SRP14 (Signal recognition particle 14 kDa protein) in Oryza sativa

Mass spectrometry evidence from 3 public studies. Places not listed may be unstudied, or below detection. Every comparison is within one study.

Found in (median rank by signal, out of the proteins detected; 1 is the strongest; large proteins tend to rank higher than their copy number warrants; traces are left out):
- seed — no. 2400 of 6000 (1 study)
- shoot (Oryza sativa with Rhizoctonia solani) — no. 3000 of 4300 (1 study)
- leaf — no. 3700 of 6200 (1 study)

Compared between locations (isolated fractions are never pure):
- seed vs leaf, in Oryza sativa: 8.1-fold higher (n=3)